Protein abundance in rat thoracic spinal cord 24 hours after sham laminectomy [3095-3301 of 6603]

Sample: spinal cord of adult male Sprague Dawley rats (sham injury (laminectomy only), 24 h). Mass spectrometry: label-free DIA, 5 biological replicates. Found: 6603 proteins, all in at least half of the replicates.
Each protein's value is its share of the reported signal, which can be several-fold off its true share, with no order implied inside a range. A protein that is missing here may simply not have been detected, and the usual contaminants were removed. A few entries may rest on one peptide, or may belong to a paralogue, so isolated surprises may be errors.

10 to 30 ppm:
Iron-sulfur clusters transporter ABCB7, mitochondrial (Abcb7); ATP-binding cassette sub-family F member 1 (Abcf1); Golgi resident protein GCP60 (Acbd3); Angiotensin-converting enzyme 2 (Ace2); Acetylcholinesterase (Ache); Malonate--CoA ligase ACSF3, mitochondrial (Acsf3); Adhesion G protein-coupled receptor L3 (Adgrl3); A-kinase anchoring protein 17A (Akap17a); Aldehyde dehydrogenase family 3 member B1 (Aldh3b1); Alpha-ketoglutarate-dependent dioxygenase alkB homolog 3 (Alkbh3); Ankyrin repeat and IBR domain-containing protein 1 (Ankib1); Ankyrin repeat domain 29 (Ankrd29); Ankyrin repeat and sterile alpha motif domain-containing protein 1B (Anks1b); Rho guanine nucleotide exchange factor 12 (Arhgef12); Rho guanine nucleotide exchange factor 2 (Arhgef2); Sarcoplasmic/endoplasmic reticulum calcium ATPase regulator ARLN (Arln); BAR/IMD domain-containing adapter protein 2 (Baiap2); BLOC-1 related complex subunit 8 (Borcs8); Complement C3 (C3); Calcium/calmodulin-dependent protein kinase type IV (Camk4); Chromobox 3 (Cbx3); Coiled-coil domain-containing protein 25 (Ccdc25); Cyclin Y-like 1 (Ccnyl1); Phosphatidate cytidylyltransferase 1 (Cds1); Cilia- and flagella-associated protein 36 (Cfap36).
Charged multivesicular body protein 2B (Chmp2b); Charged multivesicular body protein 5 (Chmp5); Cornichon family member 4 (Cnih4); Coatomer subunit zeta (Copz2); Coronin-6 (Coro6); Protein disulfide isomerase Creld1 (Creld1); Cytochrome P450 20A1 (Cyp20a1); CYFIP related Rac1 interactor A (Cyria); Aspartate--tRNA ligase, mitochondrial (Dars2); Derlin (Derl1); Diacylglycerol kinase (Dgke); Dehydrogenase/reductase SDR family member 4 (Dhrs4); Dynein axonemal assembly factor 5 (Dnaaf5); DnaJ heat shock protein family (Hsp40) member B2 (Dnajb2); DnaJ homolog subfamily C member 11 (Dnajc11); DnaJ homolog subfamily C member 7 (Dnajc7); Dedicator of cytokinesis 10 (Dock10); Dipeptidyl peptidase 4 (Dpp4); Dermatopontin (Dpt); Selenocysteine-specific elongation factor (Eefsec); Protein EFR3 homolog B (Efr3b); ELMO domain containing 2 (Elmod2); Elongation of very long chain fatty acids protein 1 (Elovl1); Very long chain fatty acid elongase 7 (Elovl7); Emerin (Emd).
THIF-type NAD/FAD binding fold domain-containing protein (ENSRNOG00000064024); Ectonucleoside triphosphate diphosphohydrolase 1 (Entpd1); Ectonucleoside triphosphate diphosphohydrolase 5 (Entpd5); Ephrin type-B receptor 1 (Ephb2); FAST kinase domain-containing protein 3, mitochondrial (Fastkd3); rRNA 2'-O-methyltransferase fibrillarin (Fbl); F-box only protein 7 (Fbxo7); Fibroblast growth factor 1 (Fgf1); Fibroblast growth factor 14 (Fgf14); protein-ribulosamine 3-kinase (Fn3k); Ferritin heavy chain (Fth1); FUN14 domain-containing protein 1 (Fundc1); Gamma-aminobutyric acid type B receptor subunit 1 (Gabbr1); Gamma-aminobutyric acid type B receptor subunit 2 (Gabbr2); Gamma-aminobutyric acid receptor subunit alpha-2 (Gabra2); Large ribosomal subunit protein mL64 (Gadd45gip1); UDP-glucose 4-epimerase (Gale); Neuromodulin (Gap43); 2-amino-3-ketobutyrate coenzyme A ligase, mitochondrial (Gcat); Guided entry of tail-anchored proteins factor 4 (Get4); Growth hormone-inducible transmembrane protein (Ghitm); Mannose-1-phosphate guanylyltransferase catalytic subunit beta (Gmppb); Golgin B1 (Golgb1); Prosaposin receptor GPR37 (Gpr37); Histone H1.0 (H1-0).
Hepatoma-derived growth factor-related protein 3 (Hdgfl3); Beta-hexosaminidase subunit alpha (Hexa); HIG1 domain family member 1A, mitochondrial (Higd1a); Haptoglobin (Hp); Heterochromatin protein 1-binding protein 3 (Hp1bp3); Histamine H1 receptor (Hrh1); IgLON family member 5 (Iglon5); Immunity-related GTPase family M protein (Irgm); Inositol 1,4,5-trisphosphate-gated calcium channel ITPR1 (Itpr1); Kelch repeat and BTB domain containing 3 (Kbtbd3); Kinesin-associated protein 3 (Kifap3); Importin subunit alpha-5 (Kpna1); Laminin subunit beta-1 (Lamb1); Ragulator complex protein LAMTOR2 (Lamtor2); Galectin-3-binding protein (Lgals3bp); Alpha-2-macroglobulin receptor-associated protein (Lrpap1); Leucine-rich repeat-containing protein 4B (Lrrc4b); E3 ubiquitin-protein ligase LRSAM1 (Lrsam1); Protein mago nashi homolog (Magoh); Dual specificity mitogen-activated protein kinase kinase 2 (Map2k2); Microtubule-associated serine/threonine-protein kinase 1 (Mast1); Mitochondrial antiviral-signaling protein (Mavs); Myoglobin (Mb); Enoyl-[acyl-carrier-protein] reductase, mitochondrial (Mecr); GATOR2 complex protein MIOS (Mios).
Modulator of VRAC current 1 (Mlc1); Myeloid leukemia factor 2 (Mlf2); Protein MON2 homolog (Mon2); Motile sperm domain-containing protein 2 (Mospd2); Large ribosomal subunit protein bL21m (Mrpl21); Large ribosomal subunit protein mL49 (Mrpl49); Large ribosomal subunit protein bL9m (Mrpl9); Neogenin (Neo1); Peptide-N(4)-(N-acetyl-beta-glucosaminyl)asparagine amidase (Ngly1); Nidogen-1 (Nid1); Glycylpeptide N-tetradecanoyltransferase 1 (Nmt1); Nuclear receptor-binding protein (Nrbp1); NudC domain-containing protein 3 (Nudcd3); ADP-sugar pyrophosphatase (Nudt5); ADP-ribose pyrophosphatase, mitochondrial (Nudt9); Nuclear pore complex protein Nup93 (Nup93); Inositol polyphosphate 5-phosphatase OCRL (Ocrl); Progestin and adipoQ receptor family member 8 (Paqr8); Poly [ADP-ribose] polymerase 1 (Parp1); Protein PAT1 homolog 1 (Patl1); Poly(rC) binding protein 3 (Pcbp3); Choline-phosphate cytidylyltransferase A (Pcyt1a); 28 kDa heat- and acid-stable phosphoprotein (Pdap1); 3',5'-cyclic-AMP phosphodiesterase 4D (Pde4d); Phosphorylase b kinase regulatory subunit alpha, skeletal muscle isoform (Phka1).
Pleckstrin homology-like domain family B member 1 (Phldb1); Phosphatidylinositol 3-kinase catalytic subunit type 3 (Pik3c3); Phosphoinositide 3-kinase regulatory subunit 4 (Pik3r4); Phosphatidylinositol 4-phosphate 5-kinase type-1 alpha (Pip5k1a); Phosphatidylinositol 4-phosphate 5-kinase type-1 gamma (Pip5k1c); Cytosolic phospholipase A2 (Pla2g4a); Phosphatidylinositol-specific phospholipase C, X domain containing 3 (Plcxd3); Polyribonucleotide nucleotidyltransferase 1, mitochondrial (Pnpt1); Protein phosphatase 1H (Ppm1h); Serine/threonine-protein phosphatase (Ppp3cc); Serine/threonine-protein phosphatase 6 catalytic subunit (Ppp6c); 5'-AMP-activated protein kinase subunit gamma-1 (Prkag1); Protein kinase C iota type (Prkci); Prostaglandin reductase 1 (Ptgr1); Pituitary tumor-transforming gene 1 protein-interacting protein (Pttg1ip); Queuosine 5'-phosphate N-glycosylase/hydrolase (Qng1); RAB22A, member RAS oncogene family (Rab22a); small monomeric GTPase (Rab9b); Geranylgeranyl transferase type-2 subunit beta (Rabggtb); RNA binding motif protein, X-linked-like-1 (Rbmxl1/Rbmxrtl); Retinol dehydrogenase 14 (Rdh14); Raftlin lipid raft linker 1 (Rftn1); E3 ubiquitin-protein ligase RNF181 (Rnf181); Ubiquitin-ribosomal protein eS31 fusion protein (Rps27a-ps28); Ribosomal protein S6 kinase delta-1 (Rps6kc1).
Sphingosine 1-phosphate receptor 5 (S1pr5); U4/U6.U5 tri-snRNP-associated protein 1 (Sart1); Retinoid-inducible serine carboxypeptidase (Scpep1); Stromal cell derived factor 2 (Sdf2); Serine dehydratase-like (Sdsl); SEC24 homolog A, COPII coat complex component (Sec24a); Translocation protein SEC62 (Sec62); Seizure 6-like protein 2 (Sez6l2); long-chain-fatty-acid--CoA ligase (Slc27a3); Solute carrier family 35 member B4 (Slc35b4); Sodium-dependent neutral amino acid transporter SLC6A17 (Slc6a17); Sodium/hydrogen exchanger 6 (Slc9a6); Mothers against decapentaplegic homolog 2 (Smad2); Spermine synthase (Sms); Beta-1-syntrophin (Sntb1); Sorting nexin-17 (Snx17); Signal peptidase complex subunit 3 (Spcs3); sphingosine kinase (Sphk2); Spire-type actin nucleation factor 1 (Spire1); SPRY domain-containing protein 4 (Spryd4); Signal transducing adapter molecule 2 (Stam2); StAR-related lipid transfer protein 9 (Stard9); Signal transducer and activator of transcription (Stat2); Metalloreductase STEAP3 (Steap3); Stathmin-4 (Stmn4).
Steryl-sulfatase (Sts); SURP and G patch domain containing 2 (Sugp2); TAP binding protein (Tapbp); TBC1 domain family member 15 (Tbc1d15); Tudor and KH domain-containing protein (Tdrkh); Teneurin-4 (Tenm4); Fructose-2,6-bisphosphatase TIGAR (Tigar); TIP41-like protein (Tiprl); Transmembrane 9 superfamily member 4 (Tm9sf4); Transmembrane emp24 domain-containing protein 2 (Tmed2); Transmembrane p24 trafficking protein family member 8 (Tmed8); Transmembrane protein 163 (Tmem163); Transmembrane protein 50B (Tmem50b); non-specific serine/threonine protein kinase (Tnik); Transportin 2 (Tnpo2); TNF receptor-associated factor (Traf3); Trafficking protein particle complex subunit 4 (Trappc4); Tripartite motif-containing protein 46 (Trim46); Gamma-tubulin complex component (Tubgcp4); Twinfilin actin-binding protein 2 (Twf2); Ubiquitin-conjugating enzyme E2 D1 (Ube2d1); NEDD8-conjugating enzyme UBE2F (Ube2f); Ubiquitin-like protein 3 (Ubl3); E3 UFM1-protein ligase 1 (Ufl1); Ubiquitin carboxyl-terminal hydrolase 24 (Usp24).
Ubiquitin carboxyl-terminal hydrolase 46 (Usp46); Ubiquitin carboxyl-terminal hydrolase 54 (Usp54); Vacuolar protein sorting-associated protein 16 homolog (Vps16); Vacuolar protein-sorting-associated protein 25 (Vps25); Methylosome protein WDR77 (Wdr77); Protein wntless homolog (Wls); Exportin-5 (Xpo5).